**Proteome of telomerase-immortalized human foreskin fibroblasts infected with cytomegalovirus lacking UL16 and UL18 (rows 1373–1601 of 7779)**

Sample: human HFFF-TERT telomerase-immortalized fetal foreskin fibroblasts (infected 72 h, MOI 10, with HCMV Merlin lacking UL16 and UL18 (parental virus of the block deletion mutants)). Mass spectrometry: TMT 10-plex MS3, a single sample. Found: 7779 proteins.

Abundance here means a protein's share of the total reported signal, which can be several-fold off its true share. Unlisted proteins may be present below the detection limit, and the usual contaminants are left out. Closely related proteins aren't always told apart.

1373. ITGA5 (Integrin alpha-5) | 190 ppm
1374. LSG1 (Large subunit GTPase 1 homolog) | 190 ppm
1375. SBDS (Ribosome maturation protein SBDS) | 190 ppm
1376. ERLIN1 (Erlin-1) | 190 ppm
1377. FHL2 (Four and a half LIM domains protein 2) | 190 ppm
1378. NUP50 (Nuclear pore complex protein Nup50) | 190 ppm
1379. NXF1 (Nuclear RNA export factor 1) | 190 ppm
1380. VPS18 (Vacuolar protein sorting-associated protein 18 homolog) | 190 ppm
1381. EIF1AX (Eukaryotic translation initiation factor 1A, X-chromosomal) | 190 ppm
1382. NUP54 (Nucleoporin p54) | 190 ppm
1383. CTTNBP2NL (CTTNBP2 N-terminal-like protein) | 190 ppm
1384. LUC7L3 (Luc7-like protein 3) | 190 ppm
1385. SF1 (Splicing factor 1) | 190 ppm
1386. SEC62 (Translocation protein SEC62) | 190 ppm
1387. UBE4B (Ubiquitin conjugation factor E4 B) | 190 ppm
1388. ARPC1B (Actin-related protein 2/3 complex subunit 1B) | 190 ppm
1389. H2AX (Histone H2AX) | 190 ppm
1390. MICALL1 (MICAL-like protein 1) | 190 ppm
1391. ITSN1 (Intersectin-1) | 190 ppm
1392. FDXR (NADPH:adrenodoxin oxidoreductase, mitochondrial) | 190 ppm
1393. BIN1 (Myc box-dependent-interacting protein 1) | 190 ppm
1394. IFIT3 (Interferon-induced protein with tetratricopeptide repeats 3) | 190 ppm
1395. LAMB2 (Laminin subunit beta-2) | 190 ppm
1396. EIF2B1 (Translation initiation factor eIF2B subunit alpha) | 190 ppm
1397. ALDH6A1 (Methylmalonate-semialdehyde/malonate-semialdehyde dehydrogenase [acylating], mitochondrial) | 190 ppm
1398. ZFYVE1 (Zinc finger FYVE domain-containing protein 1) | 190 ppm
1399. PPP1R18 (Phostensin) | 190 ppm
1400. CNP (2',3'-cyclic-nucleotide 3'-phosphodiesterase) | 190 ppm
1401. RB1CC1 (RB1-inducible coiled-coil protein 1) | 190 ppm
1402. PEPD (Xaa-Pro dipeptidase) | 190 ppm
1403. GPATCH8 (G patch domain-containing protein 8) | 190 ppm
1404. CIAPIN1 (Anamorsin) | 190 ppm
1405. SLC25A1 (Tricarboxylate transport protein, mitochondrial) | 190 ppm
1406. ANXA3 (Annexin A3) | 180 ppm
1407. PDHX (Pyruvate dehydrogenase protein X component, mitochondrial) | 180 ppm
1408. LIMS1 (LIM and senescent cell antigen-like-containing domain protein 1) | 180 ppm
1409. ATP1A3 (Sodium/potassium-transporting ATPase subunit alpha-3) | 180 ppm
1410. CDC42 (Cell division control protein 42 homolog) | 180 ppm
1411. RPL28 (Large ribosomal subunit protein eL28) | 180 ppm
1412. ZC3H4 (Zinc finger CCCH domain-containing protein 4) | 180 ppm
1413. AGO2 (Protein argonaute-2) | 180 ppm
1414. AFG2A (ATPase family gene 2 protein homolog A) | 180 ppm
1415. PPP2R2A (Serine/threonine-protein phosphatase 2A 55 kDa regulatory subunit B alpha isoform) | 180 ppm
1416. TMED9 (Transmembrane emp24 domain-containing protein 9) | 180 ppm
1417. ARHGAP1 (Rho GTPase-activating protein 1) | 180 ppm
1418. NKRF (NF-kappa-B-repressing factor) | 180 ppm
1419. ZCCHC8 (Zinc finger CCHC domain-containing protein 8) | 180 ppm
1420. POFUT1 (GDP-fucose protein O-fucosyltransferase 1) | 180 ppm
1421. BPTF (Nucleosome-remodeling factor subunit BPTF) | 180 ppm
1422. SUCLG1 (Succinate--CoA ligase [ADP/GDP-forming] subunit alpha, mitochondrial) | 180 ppm
1423. ME2 (NAD-dependent malic enzyme, mitochondrial) | 180 ppm
1424. ARHGAP21 (Rho GTPase-activating protein 21) | 180 ppm
1425. FECH (Ferrochelatase, mitochondrial) | 180 ppm
1426. EXOC4 (Exocyst complex component 4) | 180 ppm
1427. RBBP7 (Histone-binding protein RBBP7) | 180 ppm
1428. GBA1 (Lysosomal acid glucosylceramidase) | 180 ppm
1429. TRIP6 (Thyroid receptor-interacting protein 6) | 180 ppm
1430. SPCS2 (Signal peptidase complex subunit 2) | 180 ppm
1431. RRP1B (Ribosomal RNA processing protein 1 homolog B) | 180 ppm
1432. REEP5 (Receptor expression-enhancing protein 5) | 180 ppm
1433. PBDC1 (Protein PBDC1) | 180 ppm
1434. PSMD5 (26S proteasome non-ATPase regulatory subunit 5) | 180 ppm
1435. ADK (Adenosine kinase) | 180 ppm
1436. SRSF9 (Serine/arginine-rich splicing factor 9) | 180 ppm
1437. NAXE (NAD(P)H-hydrate epimerase) | 180 ppm
1438. FBL (rRNA 2'-O-methyltransferase fibrillarin) | 180 ppm
1439. GNAS (Guanine nucleotide-binding protein G(s) subunit alpha isoforms XLas) | 180 ppm
1440. HSD17B10 (3-hydroxyacyl-CoA dehydrogenase type-2) | 180 ppm
1441. SH3KBP1 (SH3 domain-containing kinase-binding protein 1) | 180 ppm
1442. TRX1 (Triplex capsid protein 1) from Human cytomegalovirus | 180 ppm
1443. PSMB5 (Proteasome subunit beta type-5) | 180 ppm
1444. UCHL3 (Ubiquitin carboxyl-terminal hydrolase isozyme L3) | 180 ppm
1445. RHOA (Transforming protein RhoA) | 180 ppm
1446. DHX36 (ATP-dependent DNA/RNA helicase DHX36) | 180 ppm
1447. MSH2 (DNA mismatch repair protein Msh2) | 180 ppm
1448. PRPF19 (Pre-mRNA-processing factor 19) | 180 ppm
1449. EFL1 (Elongation factor-like GTPase 1) | 180 ppm
1450. HNRNPF (Heterogeneous nuclear ribonucleoprotein F) | 180 ppm
1451. THOC1 (THO complex subunit 1) | 180 ppm
1452. EIF3F (Eukaryotic translation initiation factor 3 subunit F) | 180 ppm
1453. SLC4A1AP (Kanadaptin) | 180 ppm
1454. SOD2 (Superoxide dismutase [Mn], mitochondrial) | 180 ppm
1455. COG4 (Conserved oligomeric Golgi complex subunit 4) | 180 ppm
1456. CLTB (Clathrin light chain B) | 180 ppm
1457. NLN (Neurolysin, mitochondrial) | 180 ppm
1458. IDH3B (Isocitrate dehydrogenase [NAD] subunit beta, mitochondrial) | 180 ppm
1459. GNL3 (Guanine nucleotide-binding protein-like 3) | 180 ppm
1460. FAM114A2 (Protein FAM114A2) | 180 ppm
1461. PDE5A (cGMP-specific 3',5'-cyclic phosphodiesterase) | 180 ppm
1462. PPP6R3 (Serine/threonine-protein phosphatase 6 regulatory subunit 3) | 180 ppm
1463. MTR (Methionine synthase) | 180 ppm
1464. GRIPAP1 (GRIP1-associated protein 1) | 180 ppm
1465. SMARCD2 (SWI/SNF-related matrix-associated actin-dependent regulator of chromatin subfamily D member 2) | 180 ppm
1466. COG1 (Conserved oligomeric Golgi complex subunit 1) | 180 ppm
1467. POLR1A (DNA-directed RNA polymerase I subunit RPA1) | 180 ppm
1468. EXOC1 (Exocyst complex component 1) | 180 ppm
1469. ITGA1 (Integrin alpha-1) | 180 ppm
1470. CRYZ (Quinone oxidoreductase) | 180 ppm
1471. DDAH1 (N(G),N(G)-dimethylarginine dimethylaminohydrolase 1) | 180 ppm
1472. EIF4E (Eukaryotic translation initiation factor 4E) | 180 ppm
1473. COPS5 (COP9 signalosome complex subunit 5) | 180 ppm
1474. INA (Alpha-internexin) | 180 ppm
1475. PSMA2 (Proteasome subunit alpha type-2) | 180 ppm
1476. ALDH1B1 (Aldehyde dehydrogenase X, mitochondrial) | 180 ppm
1477. PTBP3 (Polypyrimidine tract-binding protein 3) | 180 ppm
1478. CSK (Tyrosine-protein kinase CSK) | 180 ppm
1479. RAB11FIP1 (Rab11 family-interacting protein 1) | 180 ppm
1480. PANK4 (4'-phosphopantetheine phosphatase) | 180 ppm
1481. DDX50 (ATP-dependent RNA helicase DDX50) | 180 ppm
1482. ALDH4A1 (Delta-1-pyrroline-5-carboxylate dehydrogenase, mitochondrial) | 180 ppm
1483. SCPEP1 (Retinoid-inducible serine carboxypeptidase) | 180 ppm
1484. SCYL1 (N-terminal kinase-like protein) | 180 ppm
1485. UL132 (Envelope glycoprotein UL132) from Human cytomegalovirus | 180 ppm
1486. SYAP1 (Synapse-associated protein 1) | 180 ppm
1487. JPT1 (Jupiter microtubule associated homolog 1) | 180 ppm
1488. NOL11 (Nucleolar protein 11) | 180 ppm
1489. ANO10 (Anoctamin-10) | 180 ppm
1490. BAX (Apoptosis regulator BAX) | 180 ppm
1491. FUS (RNA-binding protein FUS) | 180 ppm
1492. PDIA5 (Protein disulfide-isomerase A5) | 180 ppm
1493. CPNE1 (Copine-1) | 180 ppm
1494. MTOR (Serine/threonine-protein kinase mTOR) | 180 ppm
1495. ELAVL1 (ELAV-like protein 1) | 180 ppm
1496. HIP1 (Huntingtin-interacting protein 1) | 180 ppm
1497. COBLL1 (Cordon-bleu protein-like 1) | 180 ppm
1498. DDX27 (Probable ATP-dependent RNA helicase DDX27) | 170 ppm
1499. MACROH2A1 (Core histone macro-H2A.1) | 170 ppm
1500. TBCE (Tubulin-specific chaperone E) | 170 ppm
1501. PAK1 (Serine/threonine-protein kinase PAK 1) | 170 ppm
1502. NPC1 (NPC intracellular cholesterol transporter 1) | 170 ppm
1503. YTHDC1 (YTH domain-containing protein 1) | 170 ppm
1504. SF3A3 (Splicing factor 3A subunit 3) | 170 ppm
1505. RAB18 (Ras-related protein Rab-18) | 170 ppm
1506. LARS2 (Leucine--tRNA ligase, mitochondrial) | 170 ppm
1507. ARIH1 (E3 ubiquitin-protein ligase ARIH1) | 170 ppm
1508. HSDL2 (Hydroxysteroid dehydrogenase-like protein 2) | 170 ppm
1509. MAN2A1 (Alpha-mannosidase 2) | 170 ppm
1510. ATP1B3 (Sodium/potassium-transporting ATPase subunit beta-3) | 170 ppm
1511. NBAS (NBAS subunit of NRZ tethering complex) | 170 ppm
1512. PATL1 (Protein PAT1 homolog 1) | 170 ppm
1513. CSTF2T (Cleavage stimulation factor subunit 2 tau variant) | 170 ppm
1514. POLDIP3 (Polymerase delta-interacting protein 3) | 170 ppm
1515. TUBB2A (Tubulin beta-2A chain) | 170 ppm
1516. COL1A2 (Collagen alpha-2(I) chain) | 170 ppm
1517. XPO7 (Exportin-7) | 170 ppm
1518. PTCD3 (Small ribosomal subunit protein mS39) | 170 ppm
1519. PTPN11 (Tyrosine-protein phosphatase non-receptor type 11) | 170 ppm
1520. PCYOX1 (Prenylcysteine oxidase 1) | 170 ppm
1521. RPS28 (Small ribosomal subunit protein eS28) | 170 ppm
1522. UAP1L1 (UDP-N-acetylhexosamine pyrophosphorylase-like protein 1) | 170 ppm
1523. RPS14 (Small ribosomal subunit protein uS11) | 170 ppm
1524. WDHD1 (WD repeat and HMG-box DNA-binding protein 1) | 170 ppm
1525. PPP1R7 (Protein phosphatase 1 regulatory subunit 7) | 170 ppm
1526. COPG2 (Coatomer subunit gamma-2) | 170 ppm
1527. DNM3 (Dynamin-3) | 170 ppm
1528. RBM8A (RNA-binding protein 8A) | 170 ppm
1529. HELI (DNA replication helicase) from Human cytomegalovirus | 170 ppm
1530. HM13 (Signal peptide peptidase) | 170 ppm
1531. UBR2 (E3 ubiquitin-protein ligase UBR2) | 170 ppm
1532. MTPN (Myotrophin) | 170 ppm
1533. NRDC (Nardilysin) | 170 ppm
1534. NGLY1 (Peptide-N(4)-(N-acetyl-beta-glucosaminyl)asparagine amidase) | 170 ppm
1535. EXOC7 (Exocyst complex component 7) | 170 ppm
1536. WDR3 (WD repeat-containing protein 3) | 170 ppm
1537. YME1L1 (ATP-dependent zinc metalloprotease YME1L1) | 170 ppm
1538. ACAA1 (3-ketoacyl-CoA thiolase, peroxisomal) | 170 ppm
1539. TMEM263 (Transmembrane protein 263) | 170 ppm
1540. DDX42 (ATP-dependent RNA helicase DDX42) | 170 ppm
1541. APEX1 (DNA repair nuclease/redox regulator APEX1) | 170 ppm
1542. ZPR1 (Zinc finger protein ZPR1) | 170 ppm
1543. SRPRB (Signal recognition particle receptor subunit beta) | 170 ppm
1544. RABGGTA (Geranylgeranyl transferase type-2 subunit alpha) | 170 ppm
1545. UL43 (Tegument protein UL43) from Human cytomegalovirus | 170 ppm
1546. EXOC6B (Exocyst complex component 6B) | 170 ppm
1547. RAB6A (Ras-related protein Rab-6A) | 170 ppm
1548. LRRC40 (Leucine-rich repeat-containing protein 40) | 170 ppm
1549. IFIT2 (Interferon-induced protein with tetratricopeptide repeats 2) | 170 ppm
1550. HSD17B2 (17-beta-hydroxysteroid dehydrogenase type 2) | 170 ppm
1551. GPKOW (G-patch domain and KOW motifs-containing protein) | 170 ppm
1552. BCL2L2 (Bcl-2-like protein 2) | 170 ppm
1553. PLCG1 (1-phosphatidylinositol 4,5-bisphosphate phosphodiesterase gamma-1) | 170 ppm
1554. UBE3A (Ubiquitin-protein ligase E3A) | 170 ppm
1555. SPATS2L (SPATS2-like protein) | 170 ppm
1556. AGK (Acylglycerol kinase, mitochondrial) | 170 ppm
1557. MCCC2 (Methylcrotonoyl-CoA carboxylase beta chain, mitochondrial) | 170 ppm
1558. UPF3B (Regulator of nonsense transcripts 3B) | 170 ppm
1559. FARSA (Phenylalanine--tRNA ligase alpha subunit) | 170 ppm
1560. PTK2 (Focal adhesion kinase 1) | 170 ppm
1561. WBP11 (WW domain-binding protein 11) | 170 ppm
1562. HADH (Hydroxyacyl-coenzyme A dehydrogenase, mitochondrial) | 170 ppm
1563. RALY (RNA-binding protein Raly) | 170 ppm
1564. MPI (Mannose-6-phosphate isomerase) | 170 ppm
1565. GPATCH4 (G patch domain-containing protein 4) | 170 ppm
1566. POLR1G (DNA-directed RNA polymerase I subunit RPA34) | 170 ppm
1567. FAF1 (FAS-associated factor 1) | 170 ppm
1568. DNAJB4 (DnaJ homolog subfamily B member 4) | 170 ppm
1569. TARDBP (TAR DNA-binding protein 43) | 170 ppm
1570. CCDC186 (Coiled-coil domain-containing protein 186) | 170 ppm
1571. BAIAP2L1 (BAR/IMD domain-containing adapter protein 2-like 1) | 170 ppm
1572. PSMD9 (26S proteasome non-ATPase regulatory subunit 9) | 170 ppm
1573. TCF20 (Transcription factor 20) | 170 ppm
1574. SYNRG (Synergin gamma) | 170 ppm
1575. FXR2 (RNA-binding protein FXR2) | 170 ppm
1576. AAK1 (AP2-associated protein kinase 1) | 170 ppm
1577. SYMPK (Symplekin) | 170 ppm
1578. ECH1 (Delta(3,5)-Delta(2,4)-dienoyl-CoA isomerase, mitochondrial) | 170 ppm
1579. CLTA (Clathrin light chain A) | 170 ppm
1580. RTF1 (RNA polymerase-associated protein RTF1 homolog) | 170 ppm
1581. FNDC3A (Fibronectin type-III domain-containing protein 3A) | 170 ppm
1582. YAP1 (Transcriptional coactivator YAP1) | 170 ppm
1583. POP1 (Ribonucleases P/MRP protein subunit POP1) | 170 ppm
1584. SLC25A13 (Electrogenic aspartate/glutamate antiporter SLC25A13, mitochondrial) | 170 ppm
1585. PFKL (ATP-dependent 6-phosphofructokinase, liver type) | 170 ppm
1586. NSDHL (Sterol-4-alpha-carboxylate 3-dehydrogenase, decarboxylating) | 170 ppm
1587. CTNNBL1 (Beta-catenin-like protein 1) | 170 ppm
1588. KPNA2 (Importin subunit alpha-1) | 170 ppm
1589. ALAD (Delta-aminolevulinic acid dehydratase) | 170 ppm
1590. ADNP (Activity-dependent neuroprotector homeobox protein) | 160 ppm
1591. DYNLL1 (Dynein light chain 1, cytoplasmic) | 160 ppm
1592. TXNRD2 (Thioredoxin reductase 2, mitochondrial) | 160 ppm
1593. DES (Desmin) | 160 ppm
1594. TFAM (Transcription factor A, mitochondrial) | 160 ppm
1595. MAPK3 (Mitogen-activated protein kinase 3) | 160 ppm
1596. DIP2B (Disco-interacting protein 2 homolog B) | 160 ppm
1597. HIBCH (3-hydroxyisobutyryl-CoA hydrolase, mitochondrial) | 160 ppm
1598. UL22A (Glycoprotein UL22A) from Human cytomegalovirus | 160 ppm
1599. CPNE3 (Copine-3) | 160 ppm
1600. ELMO2 (Engulfment and cell motility protein 2) | 160 ppm
1601. TGOLN2 (Trans-Golgi network integral membrane protein 2) | 160 ppm